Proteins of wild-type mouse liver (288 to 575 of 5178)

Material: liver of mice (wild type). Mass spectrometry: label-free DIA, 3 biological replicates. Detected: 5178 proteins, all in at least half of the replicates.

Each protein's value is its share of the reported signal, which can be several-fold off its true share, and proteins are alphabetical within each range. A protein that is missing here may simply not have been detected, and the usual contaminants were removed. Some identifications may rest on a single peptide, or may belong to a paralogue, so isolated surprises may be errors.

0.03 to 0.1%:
Gene name	Description
Aacs	Acetoacetyl-CoA synthetase
Aadac	Arylacetamide deacetylase
Aass	Alpha-aminoadipic semialdehyde synthase, mitochondrial
Abat	4-aminobutyrate aminotransferase, mitochondrial
Acadvl	Very long-chain specific acyl-CoA dehydrogenase, mitochondrial
Acat2	Acetyl-CoA acetyltransferase, cytosolic
Acly	ATP-citrate synthase
Aco1	Cytoplasmic aconitate hydratase
Acot1/Acot4/Acot2	Acyl-coenzyme A thioesterase 1
Acsl5	Long-chain-fatty-acid--CoA ligase 5
Actn4/Actn1	Alpha-actinin-4
Agmat	Guanidino acid hydrolase, mitochondrial
Agxt	Alanine--glyoxylate aminotransferase
Aifm1	Apoptosis-inducing factor 1, mitochondrial
Ak3	GTP:AMP phosphotransferase AK3, mitochondrial
Akr1b1/Akr1c13	Aldo-keto reductase family 1 member B1
Akr1d1	Aldo-keto reductase family 1 member D1
Akr7a2	Aflatoxin B1 aldehyde reductase member 2
Alad	Delta-aminolevulinic acid dehydratase
Aldh1b1	Aldehyde dehydrogenase X, mitochondrial
Aldh3a1/Aldh3a2	Aldehyde dehydrogenase, dimeric NADP-preferring
Amacr	Alpha-methylacyl-CoA racemase
Amdhd1	Probable imidazolonepropionase
Anxa5	Annexin A5
Anxa6	Annexin A6
Aox3/Xdh	Aldehyde oxidase 3
Apoe	Apolipoprotein E
Arf1/Arf5	ADP-ribosylation factor 1
Arf4/Arf1/Arf5/…	ADP-ribosylation factor 4
Arpc4	Actin-related protein 2/3 complex subunit 4
Atp1a1	Sodium/potassium-transporting ATPase subunit alpha-1
Atp1b1	Sodium/potassium-transporting ATPase subunit beta-1
Atp5f1d	ATP synthase F(1) complex subunit delta, mitochondrial
Atp5f1e	ATP synthase F(1) complex subunit epsilon, mitochondrial
Atp5mj	ATP synthase F(0) complex subunit j, mitochondrial
Atp5mk	ATP synthase F(0) complex subunit k, mitochondrial
Baat	Bile acid-CoA:amino acid N-acyltransferase
Blvrb	Flavin reductase (NADPH)
Cbr1	Carbonyl reductase [NADPH] 1
Cct8	T-complex protein 1 subunit theta
Chdh	Choline dehydrogenase, mitochondrial
Cisd1	CDGSH iron-sulfur domain-containing protein 1
Cltc	Clathrin heavy chain 1
Cmbl	Carboxymethylenebutenolidase homolog
Cmpk1	UMP-CMP kinase
Cox5a	Cytochrome c oxidase subunit 5A, mitochondrial
Cpt2	Carnitine O-palmitoyltransferase 2, mitochondrial
Cryz	Quinone oxidoreductase
Cs	Citrate synthase, mitochondrial
Ctsb	Cathepsin B
Ctsd	Cathepsin D
Cyb5b	Cytochrome b5 type B
Cyct/Cycs	Cytochrome c, testis-specific
Cyp2a12	Cytochrome P450 2A12
Cyp2a5	Cytochrome P450 2A5
Cyp2c23	Cytochrome P450 2C44
Cyp2c38/Cyp2c29	Cytochrome P450 2C38
Cyp2c39/Cyp2c29	Cytochrome P450 2C39
Cyp2c40	Cytochrome P450 2C40
Cyp2c50	Cytochrome P450 2C50
Cyp2c54	Cytochrome P450 2C54
Cyp4a14	Cytochrome P450 4A14
Dbt	Lipoamide acyltransferase component of branched-chain alpha-keto acid dehydrogenase complex, mitochondrial
Ddost	Dolichyl-diphosphooligosaccharide--protein glycosyltransferase 48 kDa subunit
Decr2	Peroxisomal 2,4-dienoyl-CoA reductase [(3E)-enoyl-CoA-producing]
Dhdh	Trans-1,2-dihydrobenzene-1,2-diol dehydrogenase
Dhrs1	Dehydrogenase/reductase SDR family member 1
Dhrs4	Dehydrogenase/reductase SDR family member 4
Dlst	Dihydrolipoyllysine-residue succinyltransferase component of 2-oxoglutarate dehydrogenase complex, mitochondrial
Dpyd	Dihydropyrimidine dehydrogenase [NADP(+)]
Dpys	Dihydropyrimidinase
Dsp	Desmoplakin
Ebp	3-beta-hydroxysteroid-Delta(8),Delta(7)-isomerase
Echdc2	Enoyl-CoA hydratase domain-containing protein 2, mitochondrial
Eci2	Enoyl-CoA delta isomerase 2
Eef1b	Elongation factor 1-beta
Eef1d	Elongation factor 1-delta
Eef1g	Elongation factor 1-gamma
Eif4a1	Eukaryotic initiation factor 4A-I
Eif4a2/Eif4a1	Eukaryotic initiation factor 4A-II
Eif4b	Eukaryotic translation initiation factor 4B
Eif5a	Eukaryotic translation initiation factor 5A-1
Etfdh	Electron transfer flavoprotein-ubiquinone oxidoreductase, mitochondrial
Ethe1	Persulfide dioxygenase ETHE1, mitochondrial
Ezr/Msn/Rdx	Ezrin
Fabp5	Fatty acid-binding protein 5
Fau	Ubiquitin-like FUBI-ribosomal protein eS30 fusion protein
Fdps	Farnesyl pyrophosphate synthase
Fh	Fumarate hydratase, mitochondrial
Fmo1	Flavin-containing monooxygenase 1
Ftcd	Formimidoyltransferase-cyclodeaminase
Galm	Galactose mutarotase
Ganab	Neutral alpha-glucosidase AB
Gatd3	Glutamine amidotransferase-like class 1 domain-containing protein 3, mitochondrial
Gbe1	1,4-alpha-glucan-branching enzyme
Gchfr	GTP cyclohydrolase 1 feedback regulatory protein
Gclc	Glutamate--cysteine ligase catalytic subunit
Gdi1/Gdi2	Rab GDP dissociation inhibitor alpha
Glo1	Lactoylglutathione lyase
Gm4952	Glycine N-acyltransferase-like protein
Got1	Aspartate aminotransferase, cytoplasmic
Gpi	Glucose-6-phosphate isomerase
Gpt	Alanine aminotransferase 1
Gpt2/Gpt	Alanine aminotransferase 2
Grhpr	Glyoxylate reductase/hydroxypyruvate reductase
Gsta4	Glutathione S-transferase A4
Gstk1	Glutathione S-transferase kappa 1
Gstm2/Gstm3/Gstm4	Glutathione S-transferase Mu 2
Gstm3	Glutathione S-transferase Mu 3
Gstt1	Glutathione S-transferase theta-1
Gstt2	Glutathione S-transferase theta-2
Gulo	L-gulonolactone oxidase
H1-0	Histone H1.0
H2az1/H2az2	Histone H2A.Z
Hal	Histidine ammonia-lyase
Hibadh	3-hydroxyisobutyrate dehydrogenase, mitochondrial
Hint1	Adenosine 5'-monophosphoramidase HINT1
Hmgcl	Hydroxymethylglutaryl-CoA lyase, mitochondrial
Hnrnpk	Heterogeneous nuclear ribonucleoprotein K
Hoga1	4-hydroxy-2-oxoglutarate aldolase, mitochondrial
Hsd17b12	Very-long-chain 3-oxoacyl-CoA reductase
Hsd17b13	17-beta-hydroxysteroid dehydrogenase 13
Hsd17b6	17-beta-hydroxysteroid dehydrogenase type 6
Hsd3b5	NADPH-dependent 3-keto-steroid reductase Hsd3b5
Hyou1	Hypoxia up-regulated protein 1
Idh2	Isocitrate dehydrogenase [NADP], mitochondrial
Immt	MICOS complex subunit Mic60
Isoc2a	Isochorismatase domain-containing protein 2A
Ivd	Isovaleryl-CoA dehydrogenase, mitochondrial
Keg1	Glycine N-acyltransferase-like protein Keg1
Kmo	Kynurenine 3-monooxygenase
Kyat3	Kynurenine--oxoglutarate transaminase 3
Lactb2	Endoribonuclease LACTB2
Lgals9	Galectin-9
Lman1	Protein ERGIC-53
Macroh2a1	Core histone macro-H2A.1
Maob	Amine oxidase [flavin-containing] B
Mat2a/Mat1a	S-adenosylmethionine synthase isoform type-2
Mpc2	Mitochondrial pyruvate carrier 2
Msra	Mitochondrial peptide methionine sulfoxide reductase
Mtarc1	Mitochondrial amidoxime-reducing component 1
Mtarc2	Mitochondrial amidoxime reducing component 2
Mtch2	Mitochondrial carrier homolog 2
Mthfd1	C-1-tetrahydrofolate synthase, cytoplasmic
Mup2	Major urinary protein 2
Myh9	Myosin-9
Nat8b-ps/Nat8f2/Nat8/…	N-acetyltransferase 8B
Nat8f2	N-acetyltransferase family 8 member 2
Ndufa13	NADH dehydrogenase [ubiquinone] 1 alpha subcomplex subunit 13
Ndufa7	NADH dehydrogenase [ubiquinone] 1 alpha subcomplex subunit 7
Ndufb10	NADH dehydrogenase [ubiquinone] 1 beta subcomplex subunit 10
Ndufb11	NADH dehydrogenase [ubiquinone] 1 beta subcomplex subunit 11, mitochondrial
Ndufs1	NADH-ubiquinone oxidoreductase 75 kDa subunit, mitochondrial
Ndufs2	NADH dehydrogenase [ubiquinone] iron-sulfur protein 2, mitochondrial
Ndufs3	NADH dehydrogenase [ubiquinone] iron-sulfur protein 3, mitochondrial
Ndufs7	NADH dehydrogenase [ubiquinone] iron-sulfur protein 7, mitochondrial
Ndufv2	NADH dehydrogenase [ubiquinone] flavoprotein 2, mitochondrial
Nit2	Omega-amidase NIT2
Oat	Ornithine aminotransferase, mitochondrial
Pa2g4	Proliferation-associated protein 2G4
Pbld1	Phenazine biosynthesis-like domain-containing protein 1
Pcca	Propionyl-CoA carboxylase alpha chain, mitochondrial
Pccb	Propionyl-CoA carboxylase beta chain, mitochondrial
Pck1	Phosphoenolpyruvate carboxykinase, cytosolic [GTP]
Pctp	Phosphatidylcholine transfer protein
Pdha1	Pyruvate dehydrogenase E1 component subunit alpha, somatic form, mitochondrial
Pdia4	Protein disulfide-isomerase A4
Pdia6	Protein disulfide-isomerase A6
Pecr	Peroxisomal trans-2-enoyl-CoA reductase
Pgm1	Phosphoglucomutase-1
Pigr	Polymeric immunoglobulin receptor
Pipox	Peroxisomal sarcosine oxidase
Pkm/Pklr	Pyruvate kinase PKM
Pmpcb/Uqcrc1	Mitochondrial-processing peptidase subunit beta
Pnp	Purine nucleoside phosphorylase
Pon3	Serum paraoxonase/lactonase 3
Por	NADPH--cytochrome P450 reductase
Prdx2	Peroxiredoxin-2
Prps1	Ribose-phosphate pyrophosphokinase 1
Psma4	Proteasome subunit alpha type-4
Psma6	Proteasome subunit alpha type-6
Psma7	Proteasome subunit alpha type-7
Psmb1	Proteasome subunit beta type-1
Psmb7	Proteasome subunit beta type-7
Psmd3	26S proteasome non-ATPase regulatory subunit 3
Ptges3	Prostaglandin E synthase 3
Ptms	Parathymosin
Q91V76	Ester hydrolase C11orf54 homolog
Qprt	Nicotinate-nucleotide pyrophosphorylase [carboxylating]
Rab1a	Ras-related protein Rab-1A
Rab8a/Rab10/Rab8b/…	Ras-related protein Rab-8A
Reep6	Receptor expression-enhancing protein 6
Rpl10	Large ribosomal subunit protein uL16
Rpl10a	Large ribosomal subunit protein uL1
Rpl12	Large ribosomal subunit protein uL11
Rpl13a	Large ribosomal subunit protein uL13
Rpl14	Large ribosomal subunit protein eL14
Rpl15	Large ribosomal subunit protein eL15
Rpl17	Large ribosomal subunit protein uL22
Rpl18	Large ribosomal subunit protein eL18
Rpl18a	Large ribosomal subunit protein eL20
Rpl19	Large ribosomal subunit protein eL19
Rpl21	Large ribosomal subunit protein eL21
Rpl23	Large ribosomal subunit protein uL14
Rpl23a	Large ribosomal subunit protein uL23
Rpl24	Large ribosomal subunit protein eL24
Rpl26	Large ribosomal subunit protein uL24
Rpl28	Large ribosomal subunit protein eL28
Rpl3	Large ribosomal subunit protein uL3
Rpl30	Large ribosomal subunit protein eL30
Rpl31	Large ribosomal subunit protein eL31
Rpl32	Large ribosomal subunit protein eL32
Rpl34	Large ribosomal subunit protein eL34
Rpl35a	Large ribosomal subunit protein eL33
Rpl36	Large ribosomal subunit protein eL36
Rpl38	Large ribosomal subunit protein eL38
Rpl4	Large ribosomal subunit protein uL4
Rpl5	Large ribosomal subunit protein uL18
Rpl6	Large ribosomal subunit protein eL6
Rpl7	Large ribosomal subunit protein uL30
Rpl7a	Large ribosomal subunit protein eL8
Rpl9	Large ribosomal subunit protein uL6
Rplp0	Large ribosomal subunit protein uL10
Rplp1	Large ribosomal subunit protein P1
Rplp2	Large ribosomal subunit protein P2
Rpn1	Dolichyl-diphosphooligosaccharide--protein glycosyltransferase subunit 1
Rpn2	Dolichyl-diphosphooligosaccharide--protein glycosyltransferase subunit 2
Rps11	Small ribosomal subunit protein uS17
Rps12	Small ribosomal subunit protein eS12
Rps13	Small ribosomal subunit protein uS15
Rps15	Small ribosomal subunit protein uS19
Rps15a	Small ribosomal subunit protein uS8
Rps17	Small ribosomal subunit protein eS17
Rps19	Small ribosomal subunit protein eS19
Rps2	Small ribosomal subunit protein uS5
Rps21	Small ribosomal subunit protein eS21
Rps23	Small ribosomal subunit protein uS12
Rps26	Small ribosomal subunit protein eS26
Rps27/Rps27l	Small ribosomal subunit protein eS27
Rps27l	Small ribosomal subunit protein eS27-like
Rps28	Small ribosomal subunit protein eS28
Rps3a	Small ribosomal subunit protein eS1
Rps4x	Small ribosomal subunit protein eS4
Rps5	Small ribosomal subunit protein uS7
Rps6	Small ribosomal subunit protein eS6
Rps7	Small ribosomal subunit protein eS7
Sar1b	Small COPII coat GTPase SAR1B
Sds	L-serine dehydratase/L-threonine deaminase
Sec61b	Protein transport protein Sec61 subunit beta
Sephs2	Selenide, water dikinase 2
Serpina3k/Serpina3m	Serine protease inhibitor A3K
Sfxn1	Sideroflexin-1
Shmt1	Serine hydroxymethyltransferase, cytosolic
Shmt2	Serine hydroxymethyltransferase, mitochondrial
Slc25a1	Tricarboxylate transport protein, mitochondrial
Slc25a10	Mitochondrial dicarboxylate carrier
Slc25a15	Mitochondrial ornithine transporter 1
Slc25a20	Mitochondrial carnitine/acylcarnitine carrier protein
Slc27a5	Long-chain fatty acid transport protein 5
Slc38a3	Sodium-coupled neutral amino acid transporter 3
Snd1	Staphylococcal nuclease domain-containing protein 1
Sod1	Superoxide dismutase [Cu-Zn]
Spr	Sepiapterin reductase
Ssr1	Translocon-associated protein subunit alpha
Stat1	Signal transducer and activator of transcription 1
Stip1	Stress-induced-phosphoprotein 1
Sucla2	Succinate--CoA ligase [ADP-forming] subunit beta, mitochondrial
Sult1a1	Sulfotransferase 1A1
Suox	Sulfite oxidase, mitochondrial
Surf4	Surfeit locus protein 4
Tecr	Very-long-chain enoyl-CoA reductase
Tf	Serotransferrin
Tmt1b	Thiol S-methyltransferase TMT1B
Trap1	Heat shock protein 75 kDa, mitochondrial
Tubb2a	Tubulin beta-2A chain
Tubb5/Tubb2a	Tubulin beta-5 chain
Tubb6	Tubulin beta-6 chain
Tufm	Elongation factor Tu, mitochondrial
Ugdh	UDP-glucose 6-dehydrogenase
Ugt1a6	UDP-glucuronosyltransferase 1A6
Ugt1a9	UDP-glucuronosyltransferase 1A9
Uqcrb	Cytochrome b-c1 complex subunit 7
Uqcrq	Cytochrome b-c1 complex subunit 8
Vapa	Vesicle-associated membrane protein-associated protein A
Vdac1	Non-selective voltage-gated ion channel VDAC1
Vdac3	Non-selective voltage-gated ion channel VDAC3
Ywhae	14-3-3 protein epsilon
Ywhaz	14-3-3 protein zeta/delta